**Proteome changes after Fl(2)d knockdown in Drosophila S2R+ cells (rows 1–216 of 650)**

Fl(2)d is the fly counterpart of mammalian WTAP and a core subunit of MACOM, the adaptor module of the m6A mRNA methyltransferase complex. Here it was depleted in S2R+ cells by repeated treatment with dsRNA over six days and compared with cells given control lacZ dsRNA. Both sets of cells received the proteasome inhibitor MG132 for six hours before lysis.

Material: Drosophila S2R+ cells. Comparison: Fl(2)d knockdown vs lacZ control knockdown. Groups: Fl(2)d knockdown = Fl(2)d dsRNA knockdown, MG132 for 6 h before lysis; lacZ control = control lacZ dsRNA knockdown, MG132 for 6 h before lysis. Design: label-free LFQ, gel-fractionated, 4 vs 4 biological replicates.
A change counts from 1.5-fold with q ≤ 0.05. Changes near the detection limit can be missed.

Of 4189 proteins compared, 342 were higher and 308 lower in “Fl(2)d knockdown” than in “lacZ control”.

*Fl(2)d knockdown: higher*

| gene | name | fold change | consistent replicates |
| --- | --- | --- | --- |
| Ggamma1 | Guanine nucleotide-binding protein subunit gamma-1 | 39× | 4/4 |
| CG10681 | KxDL motif-containing protein CG10681 | 6.6× | 3/3 |
| Dmel\CG15784 | IP13321p | 5.6× | 4/4 |
| br | Broad-complex core protein isoforms 1/2/3/4/5 | 5.1× | 2/2 |
| Dmel\CG12012 | Membrane protein BRI3 | 4.6× | 4/4 |
| Nin | Ninein homolog | 4.2× | 2/2 |
| Dmel\CG9344 | U6 snRNA-associated Sm-like protein LSm6 | 4.2× | 4/4 |
| sun | Protein stunted | 4.1× | 4/4 |
| Tim23 | SD19278p | 3.6× | 4/4 |
| meigo | Solute carrier family 35 member B1 homolog | 3.5× | 4/4 |
| Dmel\CG12301 | LD31322p | 3.3× | 4/4 |
| CG18292-RA | CDK2-associated protein 1, isoform A | 3.3× | 4/4 |
| CG10274 | Uncharacterized protein | 3.3× | 2/2 |
| qkr58E-1 | GH05812p | 3.2× | 4/4 |
| D19B | D19B | 3.1× | 4/4 |
| Sdhaf3 | Succinate dehydrogenase assembly factor 3, mitochondrial | 3× | 4/4 |
| idc | Identity crisis | 2.9× | 4/4 |
| Pnn | Pinin, isoform A | 2.9× | 4/4 |
| CG6852 | CG6852, isoform A | 2.8× | 4/4 |
| Mf | Mf4 protein | 2.8× | 4/4 |
| Nedd8 | Ubiquitin-like protein NEDD8 | 2.7× | 4/4 |
| RIOK1 | Serine/threonine-protein kinase RIO1 | 2.7× | 4/4 |
| Lsm12a | LSM12 homolog A | 2.6× | 4/4 |
| e(r) | Protein enhancer of rudimentary | 2.6× | 4/4 |
| MICAL-like | LD45758p | 2.6× | 4/4 |
| RpS29 | Small ribosomal subunit protein uS14 | 2.5× | 4/4 |
| CG6994 | ATP-dependent RNA helicase DDX54 | 2.5× | 4/4 |
| Ibf1 | Insulator binding factor 1, isoform B | 2.5× | 4/4 |
| Lasp | LIM and SH3 domain protein Lasp | 2.5× | 4/4 |
| mdlc | CG4973 protein | 2.4× | 4/4 |
| ena | Protein enabled | 2.4× | 4/4 |
| CG7872 | DnaJ homolog subfamily C member 25 homolog | 2.4× | 4/4 |
| Roc1a | RING-box protein 1A | 2.4× | 4/4 |
| BcDNA:AT30027 | FI08349p | 2.4× | 4/4 |
| lmgB | AT07979p2 | 2.4× | 4/4 |
| RpS28b | Small ribosomal subunit protein eS28 | 2.3× | 4/4 |
| CG10543 | Uncharacterized protein, isoform D | 2.3× | 4/4 |
| mys | Integrin beta-PS | 2.3× | 4/4 |
| shu | Inactive peptidyl-prolyl cis-trans isomerase shutdown | 2.3× | 4/4 |
| CG9561 | SD20656p | 2.3× | 3/3 |
| CG8929 | CG8929, isoform C | 2.2× | 4/4 |
| Yeti | Craniofacial development protein 1 | 2.2× | 4/4 |
| CG13390 | Mitochondrial ribosome-associated GTPase 2 | 2.2× | 4/4 |
| CG7137 | Ribosomal RNA-processing protein 8 | 2.2× | 4/4 |
| Gs2 | Glutamine synthetase 2 cytoplasmic | 2.2× | 4/4 |
| HP5 | Heterochromatin protein 5, isoform B | 2.2× | 4/4 |
| Usp30 | Ubiquitin carboxyl-terminal hydrolase 30 homolog | 2.2× | 2/2 |
| CG5694 | CG5694, isoform A | 2.2× | 4/4 |
| Hsp22 | Heat shock protein 22 | 2.2× | 4/4 |
| RpS27 | 40S ribosomal protein S27 | 2.2× | 4/4 |
| anon-WO0118547.376 | BUD13 homolog | 2.1× | 4/4 |
| Rrp42 | Ribosomal RNA-processing protein 42 | 2.1× | 4/4 |
| CG12258 | LD33178p | 2.1× | 4/4 |
| CG8368 | CG8368, isoform A | 2.1× | 4/4 |
| Dmel\CG3594 | FI01540p | 2.1× | 4/4 |
| ck | Myosin-VIIa | 2.1× | 4/4 |
| SRPK | SR protein kinase, isoform A | 2.1× | 4/4 |
| Dmel\CG1418 | PRA1 family protein | 2.1× | 4/4 |
| Srlp | LP03547p | 2.1× | 4/4 |
| Ama | Protein amalgam | 2.1× | 4/4 |
| CoVb | Cytochrome c oxidase subunit 5B, isoform A | 2.1× | 4/4 |
| Creld | RE58433p | 2.1× | 4/4 |
| Gpkow | FI23980p1 | 2.1× | 4/4 |
| Dmel\CG3061 | RH07106p | 2.1× | 4/4 |
| heix | UbiA prenyltransferase domain-containing protein 1 homolog | 2.1× | 4/4 |
| Hexim | HEXIM ortholog, isoform A | 2.1× | 3/3 |
| CG2225 | CG2225, isoform F | 2.1× | 4/4 |
| caz | RNA-binding protein cabeza | 2.1× | 4/4 |
| JMJD6 | Bifunctional arginine demethylase and lysyl-hydroxylase JMJD6 | 2.1× | 4/4 |
| ND-MLRQ | NADH dehydrogenase (Ubiquinone) MLRQ subunit, isoform A | 2.1× | 4/4 |
| CG43427 | Uncharacterized protein CG43427 | 2.1× | 4/4 |
| Trf2 | TATA box-binding protein-like 1 | 2.1× | 4/4 |
| Mvl | Protein Malvolio | 2.1× | 3/3 |
| Sf3b5 | Splicing factor 3B subunit 5 | 2× | 4/4 |
| Dmel\CG8149 | LD31448p | 2× | 4/4 |
| Srp9 | Signal recognition particle 9 kDa protein | 2× | 4/4 |
| CG8478 | CG8478, isoform B | 2× | 4/4 |
| Blos4 | Biogenesis of lysosome-related organelles complex 1 subunit 4 | 2× | 4/4 |
| mRpL37 | Large ribosomal subunit protein mL37 | 2× | 4/4 |
| Dmel\CG5323 | GEO08987p1 | 2× | 4/4 |

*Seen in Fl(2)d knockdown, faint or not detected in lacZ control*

| gene | description | replicates detected |
| --- | --- | --- |
| TBC1D5 | GH10459p | 4/4 |
| PAN3 | PAN2-PAN3 deadenylation complex subunit PAN3 | 4/4 |
| UQCR-6.4 | GEO11443p1 | 4/4 |
| Tim9a | Mitochondrial import inner membrane translocase subunit Tim9 | 4/4 |
| ksh | Protein kish | 4/4 |
| Spn42De | Serpin 42De, isoform B | 4/4 |
| CG5902 | Uncharacterized protein CG5902 | 4/4 |
| CG15743 | Putative inositol monophosphatase 3 | 4/4 |
| CG9630 | Probable ATP-dependent RNA helicase DDX55 homolog | 4/4 |
| sty | Protein sprouty | 4/4 |
| Dmel\CG10859 | GH14707p | 4/4 |
| TAF1C-like | LD41005p | 4/4 |
| Wdr59 | GATOR2 complex protein Wdr59 | 4/4 |
| ox | Cytochrome b-c1 complex subunit 9 | 4/4 |
| Cyp12e1 | Probable cytochrome P450 12e1, mitochondrial | 4/4 |
| Chi | CHIP | 4/4 |
| spoon | GM14014p | 4/4 |
| l(2)34Fd | Nucleolar protein 10 | 4/4 |
| Phf7 | LD43541p | 4/4 |
| CG17726 | Protein arginine methyltransferase NDUFAF7 homolog, mitochondrial | 4/4 |
| GatA | Glutamyl-tRNA(Gln) amidotransferase subunit A, mitochondrial | 4/4 |
| Ipp | Inositol polyphosphate 1-phosphatase | 4/4 |
| Hira | Protein HIRA homolog | 4/4 |
| CG6621 | Tetratricopeptide repeat protein 14 homolog | 4/4 |
| CG31998 | Uncharacterized protein, isoform B | 4/4 |
| fru | Sex determination protein fruitless | 4/4 |
| put | Serine/threonine-protein kinase receptor | 4/4 |
| BcDNA:RE27552 | RE27552p | 4/4 |
| CG6191-RA | CG6191, isoform A | 4/4 |

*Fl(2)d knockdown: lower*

| symbol | name | fold change | consistent replicates |
| --- | --- | --- | --- |
| vir | Protein virilizer | 88× | 4/4 |
| Dmel\CG15211 | RE01453p | 5.3× | 2/2 |
| HmgZ | High mobility group protein Z | 4.3× | 4/4 |
| Seipin | Seipin | 4× | 2/2 |
| Arl8 | ADP-ribosylation factor-like protein 8 | 3.5× | 2/2 |
| Dcp2 | Decapping protein 2, isoform A | 3.2× | 4/4 |
| CG13364 | Translation machinery-associated protein 7 homolog | 3× | 4/4 |
| Mlc-c | Myosin-2 essential light chain | 2.9× | 4/4 |
| Mocs2B | Molybdopterin synthase catalytic subunit | 2.9× | 4/4 |
| scaf | Inactive serine protease scarface | 2.9× | 4/4 |
| Irc | GH11385p | 2.8× | 4/4 |
| Tret1 | Trehalose transporter 1 | 2.8× | 4/4 |
| sel | Protein seele | 2.7× | 4/4 |
| RpL30 | Large ribosomal subunit protein eL30 | 2.6× | 4/4 |
| FIG4 | FIG4 phosphoinositide 5-phosphatase | 2.6× | 2/2 |
| CG32407 | Uncharacterized protein, isoform A | 2.6× | 4/4 |
| Fis1 | Mitochondrial fission 1 protein | 2.6× | 4/4 |
| Pex19 | Peroxin 19, isoform A | 2.5× | 4/4 |
| Tsp42Ee | Tetraspanin | 2.5× | 2/2 |
| RasGAP1 | GTPase-activating protein | 2.5× | 4/4 |
| l(1)10Bb | Protein BUD31 homolog | 2.5× | 4/4 |
| sqh | Myosin regulatory light chain sqh | 2.5× | 3/3 |
| Pfdn2 | Probable prefoldin subunit 2 | 2.5× | 4/4 |
| mRpL53 | Mitochondrial ribosomal protein L53 | 2.5× | 3/3 |
| CG17883 | Uncharacterized protein, isoform D | 2.4× | 4/4 |
| fra | Frazzled, isoform C | 2.4× | 4/4 |
| RpS12 | Small ribosomal subunit protein eS12 | 2.4× | 4/4 |
| Sras | CAAX prenyl protease 2 | 2.4× | 4/4 |
| CG3566 | CG3566, isoform C | 2.3× | 4/4 |
| Gfr | GDP-fucose transporter, Golgi | 2.3× | 4/4 |
| O-fut1 | GDP-fucose protein O-fucosyltransferase 1 | 2.3× | 4/4 |
| lt | Vacuolar protein sorting-associated protein 41 homolog | 2.3× | 4/4 |
| Dmel\CG5958 | MIP26555p1 | 2.2× | 4/4 |
| Arf1 | ADP-ribosylation factor 1 | 2.2× | 4/4 |
| AIMP3 | AaRS-interacting multifunctional protein 3 | 2.2× | 4/4 |
| Pmi | Transmembrane protein 11 homolog, mitochondrial | 2.2× | 2/2 |
| LSm1 | U6 snRNA-associated Sm-like protein LSm1 | 2.2× | 4/4 |
| CG10550 | Uncharacterized protein, isoform B | 2.2× | 4/4 |
| CG15766 | aralkylamine N-acetyltransferase | 2.2× | 4/4 |
| fh | Frataxin homolog, mitochondrial | 2.2× | 4/4 |
| EMC4 | ER membrane protein complex subunit 4 | 2.2× | 4/4 |
| Tmem126 | Transmembrane protein 126 | 2.1× | 4/4 |
| Sur-8 | Leucine-rich repeat protein soc-2 homolog | 2.1× | 4/4 |
| CT28495 | GH22994p | 2.1× | 4/4 |
| CG8839 | CG8839, isoform A | 2.1× | 4/4 |
| Bet3 | BET3 ortholog | 2.1× | 3/3 |
| CG8177 | Anion exchange protein | 2.1× | 4/4 |
| scramb2 | Phospholipid scramblase | 2.1× | 4/4 |
| Mal-A5 | alpha-glucosidase | 2.1× | 4/4 |
| CG7408 | CG7408, isoform B | 2.1× | 4/4 |
| CG9798 | Elongation of very long chain fatty acids protein | 2.1× | 4/4 |
| exu | Maternal protein exuperantia | 2× | 4/4 |
| ubl | Ubiquitin-like protein 5 | 2× | 4/4 |
| Arl2 | ADP-ribosylation factor-like protein 2 | 2× | 4/4 |
| Cip4 | Cdc42-interacting protein 4, isoform J | 2× | 4/4 |
| MED4 | Mediator of RNA polymerase II transcription subunit 4 | 2× | 4/4 |
| Snapin | SNAPIN protein homolog | 2× | 2/2 |
| PCID2 | PCI domain-containing protein 2 homolog | 2× | 4/4 |
| thoc5 | THO complex subunit 5 | 2× | 4/4 |
| CG17034 | Phospholipid-transporting ATPase | 2× | 4/4 |
| mRpL12 | GM03767p | 2× | 4/4 |
| Eph | Eph receptor tyrosine kinase, isoform B | 1.9× | 2/2 |
| ND-23 | NADH dehydrogenase (ubiquinone) 23 kDa subunit | 1.9× | 4/4 |
| MED21 | Mediator of RNA polymerase II transcription subunit 21 | 1.9× | 2/2 |
| CG1648 | CG1648, isoform A | 1.9× | 4/4 |
| Pcd | Pterin-4-alpha-carbinolamine dehydratase | 1.9× | 4/4 |
| Taf7 | Transcription initiation factor TFIID subunit 7 | 1.9× | 4/4 |
| Xpc | DNA repair protein complementing XP-C cells homolog | 1.9× | 3/3 |
| fabp | Fatty acid bindin protein, isoform B | 1.9× | 4/4 |
| Cdc27 | Cell division cycle 27 ortholog, isoform A | 1.9× | 4/4 |
| CG4646 | UPF0587 protein CG4646 | 1.9× | 4/4 |
| Vamp7 | Vesicle-associated membrane protein 7 | 1.9× | 4/4 |
| CG6664 | CG6664, isoform A | 1.9× | 4/4 |
| mt:CoII | Cytochrome c oxidase subunit 2 | 1.9× | 4/4 |
| Ent2 | Equilibrative nucleoside transporter 2, isoform A | 1.9× | 4/4 |
| CG42672 | Ankyrin repeat-rich membrane spanning, isoform L | 1.9× | 4/4 |
| DAAM | Dishevelled associated activator of morphogenesis, isoform A | 1.9× | 4/4 |
| GstT3 | Glutathione S transferase T3, isoform A | 1.9× | 4/4 |
| Dmel\CG13117 | GEO07195p1 | 1.9× | 4/4 |
| Dmel\CG4611 | RE45108p | 1.9× | 4/4 |

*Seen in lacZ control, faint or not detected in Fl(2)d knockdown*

| symbol | protein | replicates detected |
| --- | --- | --- |
| BcDNA:RH17411 | GEO09647p1 | 4/4 |
| IKKepsilon | FI05319p | 4/4 |
| mRpL51 | Large ribosomal subunit protein mL51 | 4/4 |
| CG6293-RA | CG6293, isoform A | 4/4 |
| CG8360 | CG8360, isoform A | 4/4 |
| Deaf1 | Deformed epidermal autoregulatory factor 1 | 4/4 |
| CoVIb | Cytochrome c oxidase subunit 6B, isoform B | 4/4 |
| NDUFA8 | NADH dehydrogenase [ubiquinone] 1 alpha subcomplex subunit 8 | 4/4 |
| Herp | Homocysteine-induced endoplasmic reticulum protein, isoform A | 4/4 |
| Apf | Diadenosine tetraphosphate hydrolase | 4/4 |
| Ctr1A | Copper transporter 1A, isoform C | 4/4 |
| HDAC4 | Histone deacetylase 4, isoform B | 4/4 |
| Ype | Protein yippee | 4/4 |
| BcDNA:RH42907 | MIP21654p | 4/4 |
| CG5446 | CG5446, isoform B | 4/4 |
| axo | Axotactin | 4/4 |
| Itgbn | Integrin beta-nu | 4/4 |
| Dmel\CG18004 | AT13868p | 4/4 |
| Mnat9 | Alpha/beta-tubulin-N-acetyltransferase 9 | 4/4 |
| CG2017 | CG2017, isoform B | 4/4 |
| Dmel\CG13893 | RE68566p | 4/4 |
| CG2991 | CG2991, isoform A | 4/4 |
| Dmel\CG15525 | MIP04834p | 4/4 |
| ana1 | Anastral spindle 1, isoform A | 4/4 |
| unc-5 | Netrin receptor unc-5 | 4/4 |
| sm | Smooth protein | 4/4 |
| TfIIA-S | Transcription initiation factor IIA subunit 2 | 4/4 |

Virilizer, another MACOM subunit, falls about 88-fold, which fits the subunits of the complex depending on one another for stability. Fl(2)d itself was quantified in too few samples for a formal test, but it was low in the one knockdown sample where it was seen. The very large rise of the G-protein gamma subunit Ggamma1 stands alone and may reflect values near the detection limit.